# Whole-fly Drosophila melanogaster proteins captured by 5′ cap0 double-stranded RNA versus 5′-hydroxyl double-stranded RNA

Lysates of whole adult fruit flies were incubated with immobilised double-stranded RNA carrying an m7G cap0 structure at its 5′ end, and bound proteins were compared with those captured by the same RNA carrying a plain 5′ hydroxyl. The m7G cap marks cellular and many viral messenger RNAs, so the comparison isolates proteins that recognise the cap rather than the RNA duplex itself.

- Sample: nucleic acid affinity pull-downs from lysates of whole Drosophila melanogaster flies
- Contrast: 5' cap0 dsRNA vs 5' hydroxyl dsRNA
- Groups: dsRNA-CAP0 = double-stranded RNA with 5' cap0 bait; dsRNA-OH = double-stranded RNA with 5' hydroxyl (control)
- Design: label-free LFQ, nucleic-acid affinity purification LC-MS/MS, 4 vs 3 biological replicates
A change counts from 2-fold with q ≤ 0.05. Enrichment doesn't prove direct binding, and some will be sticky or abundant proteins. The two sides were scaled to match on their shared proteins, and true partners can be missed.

Of 701 proteins tested, 11 were enriched.

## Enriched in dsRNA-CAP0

| gene | name | fold change | consistent replicates |
| --- | --- | --- | --- |
| Cbp80 | Nuclear cap-binding protein subunit 1 | 3600× | 4/4 |
| mxt | Eukaryotic translation initiation factor 4E-binding protein Mextli | 750× | 4/4 |
| caz | RNA-binding protein cabeza | 140× | 4/4 |
| Cbp20 | Nuclear cap-binding protein subunit 2 | 88× | 4/4 |
| eIF4E1 | Eukaryotic translation initiation factor 4E1 | 47× | 4/4 |
| rig | Gem-associated protein 5 | 18× | 4/4 |
| Klp10A | Kinesin-like protein Klp10A | 16× | 4/4 |
| cup | Protein cup | 9× | 4/4 |
| CG5356 | U6 snRNA-associated Sm-like protein LSm4 | 3.4× | 4/4 |
| eIF4G |  | 3× | 4/4 |
| msi | FI20028p1 | 2.5× | 4/4 |

The enriched proteins include classic cap readers: both subunits of the nuclear cap-binding complex (Cbp80 and Cbp20), the translation initiation factor eIF4E1 with its partner eIF4G, and the eIF4E-binding proteins mxt and cup. The fly Gemin5 homologue rig, which binds m7G-capped snRNAs, is also enriched.